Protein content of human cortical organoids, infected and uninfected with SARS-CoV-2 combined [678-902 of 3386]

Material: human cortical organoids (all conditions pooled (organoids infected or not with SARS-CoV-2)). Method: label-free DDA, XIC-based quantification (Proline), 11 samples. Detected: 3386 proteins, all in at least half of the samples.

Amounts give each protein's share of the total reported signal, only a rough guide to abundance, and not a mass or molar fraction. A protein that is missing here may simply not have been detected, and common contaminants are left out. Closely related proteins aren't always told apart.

RPS14, Small ribosomal subunit protein uS11 [P62263] [0.028%]
RTN1, Reticulon-1 [Q16799] [0.028%]
MAT2A, S-adenosylmethionine synthase isoform type-2 [P31153] [0.028%]
G3BP2, Ras GTPase-activating protein-binding protein 2 [Q9UN86] [0.028%]
OGDH, 2-oxoglutarate dehydrogenase complex component E1 [Q02218] [0.028%]
RPL27, Large ribosomal subunit protein eL27 [P61353] [0.028%]
RAB1A, Ras-related protein Rab-1A [P62820] [0.028%]
ACADVL, Very long-chain specific acyl-CoA dehydrogenase, mitochondrial [P49748] [0.028%]
EPM2AIP1, EPM2A-interacting protein 1 [Q7L775] [0.028%]
GPD2, Glycerol-3-phosphate dehydrogenase, mitochondrial [P43304] [0.028%]
PGRMC1, Membrane-associated progesterone receptor component 1 [O00264] [0.028%]
COPS3, COP9 signalosome complex subunit 3 [Q9UNS2] [0.028%]
CAPZA1, F-actin-capping protein subunit alpha-1 [P52907] [0.028%]
TBCB, Tubulin-folding cofactor B [Q99426] [0.027%]
EWSR1, RNA-binding protein EWS [Q01844] [0.027%]
TXNDC5, Thioredoxin domain-containing protein 5 [Q8NBS9] [0.027%]
ARF5, ADP-ribosylation factor 5 [P84085] [0.027%]
HNRNPH2, Heterogeneous nuclear ribonucleoprotein H2 [P55795] [0.027%]
RPS25, Small ribosomal subunit protein eS25 [P62851] [0.027%]
ANP32A, Acidic leucine-rich nuclear phosphoprotein 32 family member A [P39687] [0.027%]
SERPINB6, Serpin B6 [P35237] [0.027%]
KIF2A, Kinesin-like protein KIF2A [O00139] [0.027%]
FAM98B, Protein FAM98B [Q52LJ0] [0.027%]
EIF2S2, Eukaryotic translation initiation factor 2 subunit 2 [P20042] [0.027%]
CDC37, Hsp90 co-chaperone Cdc37 [Q16543] [0.027%]
PABPC4, Polyadenylate-binding protein 4 [Q13310] [0.027%]
BLVRA, Biliverdin reductase A [P53004] [0.027%]
RCN2, Reticulocalbin-2 [Q14257] [0.027%]
H3C1, Histone H3.1 [P68431] [0.027%]
LANCL1, Glutathione S-transferase LANCL1 [O43813] [0.027%]
TOMM70, Mitochondrial import receptor subunit TOM70 [O94826] [0.027%]
TMED10, Transmembrane emp24 domain-containing protein 10 [P49755] [0.027%]
DPP3, Dipeptidyl peptidase 3 [Q9NY33] [0.027%]
SUGT1, Protein SGT1 homolog [Q9Y2Z0] [0.027%]
CAP2, Adenylyl cyclase-associated protein 2 [P40123] [0.027%]
GNS, N-acetylglucosamine-6-sulfatase [P15586] [0.026%]
CTPS1, CTP synthase 1 [P17812] [0.026%]
MAPT, Microtubule-associated protein tau [P10636] [0.026%]
EIF3D, Eukaryotic translation initiation factor 3 subunit D [O15371] [0.026%]
IPO9, Importin-9 [Q96P70] [0.026%]
LMAN1, Protein ERGIC-53 [P49257] [0.026%]
SYT1, Synaptotagmin-1 [P21579] [0.026%]
RPS15A, Small ribosomal subunit protein uS8 [P62244] [0.026%]
SNRPB, Small nuclear ribonucleoprotein-associated proteins B and B' [P14678] [0.026%]
MT-CO2, Cytochrome c oxidase subunit 2 [P00403] [0.026%]
SNX6, Sorting nexin-6 [Q9UNH7] [0.026%]
PPME1, Protein phosphatase methylesterase 1 [Q9Y570] [0.026%]
RTN3, Reticulon-3 [O95197] [0.026%]
YBX1, Y-box-binding protein 1 [P67809] [0.026%]
TBCD, Tubulin-specific chaperone D [Q9BTW9] [0.026%]
UFL1, E3 UFM1-protein ligase 1 [O94874] [0.026%]
ASNS, Asparagine synthetase [glutamine-hydrolyzing] [P08243] [0.026%]
EIF3H, Eukaryotic translation initiation factor 3 subunit H [O15372] [0.026%]
CMAS, N-acylneuraminate cytidylyltransferase [Q8NFW8] [0.026%]
RPL18, Large ribosomal subunit protein eL18 [Q07020] [0.026%]
CENPV, Centromere protein V [Q7Z7K6] [0.026%]
CLIC4, Chloride intracellular channel protein 4 [Q9Y696] [0.026%]
RPL17, Large ribosomal subunit protein uL22 [P18621] [0.026%]
FKBP3, Peptidyl-prolyl cis-trans isomerase FKBP3 [Q00688] [0.025%]
PSMB6, Proteasome subunit beta type-6 [P28072] [0.025%]
PCMT1, Protein-L-isoaspartate(D-aspartate) O-methyltransferase [P22061] [0.025%]
SLC2A1, Solute carrier family 2, facilitated glucose transporter member 1 [P11166] [0.025%]
MACF1, Microtubule-actin cross-linking factor 1, isoforms 1/2/3/4/5 [Q9UPN3] [0.025%]
RPS19, Small ribosomal subunit protein eS19 [P39019] [0.025%]
ALDH3A2, Aldehyde dehydrogenase family 3 member A2 [P51648] [0.025%]
MAP2K2, Dual specificity mitogen-activated protein kinase kinase 2 [P36507] [0.025%]
OXSR1, Serine/threonine-protein kinase OSR1 [O95747] [0.025%]
NAPA, Alpha-soluble NSF attachment protein [P54920] [0.025%]
PRCP, Lysosomal Pro-X carboxypeptidase [P42785] [0.025%]
GBA1, Lysosomal acid glucosylceramidase [P04062] [0.025%]
PSMB3, Proteasome subunit beta type-3 [P49720] [0.025%]
DKC1, H/ACA ribonucleoprotein complex subunit DKC1 [O60832] [0.025%]
SNX2, Sorting nexin-2 [O60749] [0.025%]
PPP2R2A, Serine/threonine-protein phosphatase 2A 55 kDa regulatory subunit B alpha isoform [P63151] [0.025%]
GTPBP1, GTP-binding protein 1 [O00178] [0.025%]
SARNP, SAP domain-containing ribonucleoprotein [P82979] [0.025%]
ACADM, Medium-chain specific acyl-CoA dehydrogenase, mitochondrial [P11310] [0.025%]
RPL12, Large ribosomal subunit protein uL11 [P30050] [0.025%]
NAMPT, Nicotinamide phosphoribosyltransferase [P43490] [0.025%]
TOMM40, Mitochondrial import receptor subunit TOM40 homolog [O96008] [0.025%]
RPL23, Large ribosomal subunit protein uL14 [P62829] [0.025%]
UPF1, Regulator of nonsense transcripts 1 [Q92900] [0.025%]
CPSF6, Cleavage and polyadenylation specificity factor subunit 6 [Q16630] [0.025%]
TIPRL, TIP41-like protein [O75663] [0.025%]
SCCPDH, Saccharopine dehydrogenase-like oxidoreductase [Q8NBX0] [0.025%]
MEST, Mesoderm-specific transcript homolog protein [Q5EB52] [0.025%]
UBA3, NEDD8-activating enzyme E1 catalytic subunit [Q8TBC4] [0.024%]
GNB2, Guanine nucleotide-binding protein G(I)/G(S)/G(T) subunit beta-2 [P62879] [0.024%]
MYO5A, Unconventional myosin-Va [Q9Y4I1] [0.024%]
SORD, Sorbitol dehydrogenase [Q00796] [0.024%]
CUL5, Cullin-5 [Q93034] [0.024%]
HMGB2, High mobility group protein B2 [P26583] [0.024%]
DHCR24, Delta(24)-sterol reductase [Q15392] [0.024%]
AGPS, Alkyldihydroxyacetonephosphate synthase, peroxisomal [O00116] [0.024%]
IQGAP1, Ras GTPase-activating-like protein IQGAP1 [P46940] [0.024%]
HDAC6, Protein deacetylase HDAC6 [Q9UBN7] [0.024%]
NUDT5, ADP-sugar pyrophosphatase [Q9UKK9] [0.024%]
HK2, Hexokinase-2 [P52789] [0.024%]
PRPF6, Pre-mRNA-processing factor 6 [O94906] [0.024%]
NAGK, N-acetyl-D-glucosamine kinase [Q9UJ70] [0.024%]
ILVBL, 2-hydroxyacyl-CoA lyase 2 [A1L0T0] [0.024%]
RPS10, Small ribosomal subunit protein eS10 [P46783] [0.024%]
TSNAX, Translin-associated protein X [Q99598] [0.024%]
SARM1, NAD(+) hydrolase SARM1 [Q6SZW1] [0.024%]
RPL23A, Large ribosomal subunit protein uL23 [P62750] [0.024%]
KPNA4, Importin subunit alpha-3 [O00629] [0.024%]
PGM3, Phosphoacetylglucosamine mutase [O95394] [0.024%]
CSDE1, Cold shock domain-containing protein E1 [O75534] [0.024%]
FLOT2, Flotillin-2 [Q14254] [0.024%]
RPS17, Small ribosomal subunit protein eS17 [P08708] [0.024%]
EIF4A2, Eukaryotic initiation factor 4A-II [Q14240] [0.024%]
ARHGAP1, Rho GTPase-activating protein 1 [Q07960] [0.024%]
PFN2, Profilin-2 [P35080] [0.024%]
HDGF, Hepatoma-derived growth factor [P51858] [0.024%]
RBP1, Retinol-binding protein 1 [P09455] [0.024%]
TPP1, Tripeptidyl-peptidase 1 [O14773] [0.024%]
VAC14, Protein VAC14 homolog [Q08AM6] [0.023%]
PRPS1, Ribose-phosphate pyrophosphokinase 1 [P60891] [0.023%]
CHD4, Chromodomain-helicase-DNA-binding protein 4 [Q14839] [0.023%]
RPS24, Small ribosomal subunit protein eS24 [P62847] [0.023%]
GPHN, Gephyrin [Q9NQX3] [0.023%]
TNPO3, Transportin-3 [Q9Y5L0] [0.023%]
PANK4, 4'-phosphopantetheine phosphatase [Q9NVE7] [0.023%]
LLGL1, Lethal(2) giant larvae protein homolog 1 [Q15334] [0.023%]
HCFC1, Host cell factor 1 [P51610] [0.023%]
ACTN1, Alpha-actinin-1 [P12814] [0.023%]
FEN1, Flap endonuclease 1 [P39748] [0.023%]
ETF1, Eukaryotic peptide chain release factor subunit 1 [P62495] [0.023%]
HSDL2, Hydroxysteroid dehydrogenase-like protein 2 [Q6YN16] [0.023%]
EIF3I, Eukaryotic translation initiation factor 3 subunit I [Q13347] [0.023%]
SUCLA2, Succinate--CoA ligase [ADP-forming] subunit beta, mitochondrial [Q9P2R7] [0.023%]
ETFB, Electron transfer flavoprotein subunit beta [P38117] [0.023%]
CDC42, Cell division control protein 42 homolog [P60953] [0.023%]
CAMK2D, Calcium/calmodulin-dependent protein kinase type II subunit delta [Q13557] [0.023%]
PPP4R3A, Serine/threonine-protein phosphatase 4 regulatory subunit 3A [Q6IN85] [0.023%]
RPL24, Large ribosomal subunit protein eL24 [P83731] [0.023%]
TRIM2, Tripartite motif-containing protein 2 [Q9C040] [0.023%]
RPL22, Large ribosomal subunit protein eL22 [P35268] [0.023%]
SART3, Spliceosome associated factor 3, U4/U6 recycling protein [Q15020] [0.023%]
LAMP2, Lysosome-associated membrane glycoprotein 2 [P13473] [0.023%]
ADK, Adenosine kinase [P55263] [0.022%]
SEPTIN5, Septin-5 [Q99719] [0.022%]
CALM3, Calmodulin-3 [P0DP25] [0.022%]
NDUFS2, NADH dehydrogenase [ubiquinone] iron-sulfur protein 2, mitochondrial [O75306] [0.022%]
FDFT1, Squalene synthase [P37268] [0.022%]
LASP1, LIM and SH3 domain protein 1 [Q14847] [0.022%]
PRPF31, U4/U6 small nuclear ribonucleoprotein Prp31 [Q8WWY3] [0.022%]
NME1, Nucleoside diphosphate kinase A [P15531] [0.022%]
LRRC59, Leucine-rich repeat-containing protein 59 [Q96AG4] [0.022%]
HIBCH, 3-hydroxyisobutyryl-CoA hydrolase, mitochondrial [Q6NVY1] [0.022%]
FUBP3, Far upstream element-binding protein 3 [Q96I24] [0.022%]
ACP2, Lysosomal acid phosphatase [P11117] [0.022%]
COPS5, COP9 signalosome complex subunit 5 [Q92905] [0.022%]
PGAP1, GPI inositol-deacylase [Q75T13] [0.022%]
GPC4, Glypican-4 [O75487] [0.022%]
EMD, Emerin [P50402] [0.022%]
CTNNA2, Catenin alpha-2 [P26232] [0.022%]
PGM2, Phosphopentomutase [Q96G03] [0.022%]
COMT, Catechol O-methyltransferase [P21964] [0.022%]
ALYREF, THO complex subunit 4 [Q86V81] [0.022%]
NXN, Nucleoredoxin [Q6DKJ4] [0.022%]
CAPN2, Calpain-2 catalytic subunit [P17655] [0.022%]
MCM2, DNA replication licensing factor MCM2 [P49736] [0.022%]
IST1, IST1 homolog [P53990] [0.022%]
SERBP1, SERPINE1 mRNA-binding protein 1 [Q8NC51] [0.022%]
COPG2, Coatomer subunit gamma-2 [Q9UBF2] [0.022%]
EIF3M, Eukaryotic translation initiation factor 3 subunit M [Q7L2H7] [0.022%]
SLC25A4, ADP/ATP translocase 1 [P12235] [0.022%]
TUBB6, Tubulin beta-6 chain [Q9BUF5] [0.022%]
SNRPA, U1 small nuclear ribonucleoprotein A [P09012] [0.022%]
ACOX1, Peroxisomal acyl-coenzyme A oxidase 1 [Q15067] [0.021%]
TNPO2, Transportin-2 [O14787] [0.021%]
TMPO, Lamina-associated polypeptide 2, isoforms beta/gamma [P42167] [0.021%]
GET3, ATPase GET3 [O43681] [0.021%]
GFM1, Elongation factor G, mitochondrial [Q96RP9] [0.021%]
ALDH1B1, Aldehyde dehydrogenase X, mitochondrial [P30837] [0.021%]
NCDN, Neurochondrin [Q9UBB6] [0.021%]
CMPK1, UMP-CMP kinase [P30085] [0.021%]
GLB1, Beta-galactosidase [P16278] [0.021%]
FABP5, Fatty acid-binding protein 5 [Q01469] [0.021%]
RPL31, Large ribosomal subunit protein eL31 [P62899] [0.021%]
GBE1, 1,4-alpha-glucan-branching enzyme [Q04446] [0.021%]
CNTFR, Ciliary neurotrophic factor receptor subunit alpha [P26992] [0.021%]
PDLIM5, PDZ and LIM domain protein 5 [Q96HC4] [0.021%]
GAA, Lysosomal alpha-glucosidase [P10253] [0.021%]
GYS1, Glycogen [starch] synthase, muscle [P13807] [0.021%]
MAGOH, Protein mago nashi homolog [P61326] [0.021%]
BCAP31, B-cell receptor-associated protein 31 [P51572] [0.021%]
HNRNPLL, Heterogeneous nuclear ribonucleoprotein L-like [Q8WVV9] [0.021%]
COPG1, Coatomer subunit gamma-1 [Q9Y678] [0.021%]
SRRT, Serrate RNA effector molecule homolog [Q9BXP5] [0.021%]
SRC, Proto-oncogene tyrosine-protein kinase Src [P12931] [0.021%]
SNRPD2, Small nuclear ribonucleoprotein Sm D2 [P62316] [0.021%]
EHD1, EH domain-containing protein 1 [Q9H4M9] [0.021%]
AFG3L2, Mitochondrial inner membrane m-AAA protease component AFG3L2 [Q9Y4W6] [0.021%]
RNPEP, Aminopeptidase B [Q9H4A4] [0.021%]
RAB2A, Ras-related protein Rab-2A [P61019] [0.021%]
RPL27A, Large ribosomal subunit protein uL15 [P46776] [0.021%]
AP3M1, AP-3 complex subunit mu-1 [Q9Y2T2] [0.021%]
TECR, Very-long-chain enoyl-CoA reductase [Q9NZ01] [0.021%]
TKFC, Triokinase/FMN cyclase [Q3LXA3] [0.021%]
CPT2, Carnitine O-palmitoyltransferase 2, mitochondrial [P23786] [0.021%]
RAD23B, UV excision repair protein RAD23 homolog B [P54727] [0.021%]
GNL1, Guanine nucleotide-binding protein-like 1 [P36915] [0.02%]
PPP1CB, Serine/threonine-protein phosphatase PP1-beta catalytic subunit [P62140] [0.02%]
COPS6, COP9 signalosome complex subunit 6 [Q7L5N1] [0.02%]
ACP1, Low molecular weight phosphotyrosine protein phosphatase [P24666] [0.02%]
NRBP1, Nuclear receptor-binding protein [Q9UHY1] [0.02%]
H2AC20, Histone H2A type 2-C [Q16777] [0.02%]
RCC1, Regulator of chromosome condensation [P18754] [0.02%]
TPR, Nucleoprotein TPR [P12270] [0.02%]
PRXL2A, Peroxiredoxin-like 2A [Q9BRX8] [0.02%]
CUL1, Cullin-1 [Q13616] [0.02%]
CBSL, Cystathionine beta-synthase-like protein [P0DN79] [0.02%]
VTA1, Vacuolar protein sorting-associated protein VTA1 homolog [Q9NP79] [0.02%]
GSTO1, Glutathione S-transferase omega-1 [P78417] [0.02%]
PTGES3, Prostaglandin E synthase 3 [Q15185] [0.02%]
LBR, Delta(14)-sterol reductase LBR [Q14739] [0.02%]
NEFL, Neurofilament light polypeptide [P07196] [0.02%]
AK2, Adenylate kinase 2, mitochondrial [P54819] [0.02%]
NACA, Nascent polypeptide-associated complex subunit alpha, muscle-specific form [E9PAV3] [0.02%]
SRP14, Signal recognition particle 14 kDa protein [P37108] [0.02%]
PKD1, Polycystin-1 [P98161] [0.02%]
STMN1, Stathmin [P16949] [0.02%]
FLNB, Filamin-B [O75369] [0.02%]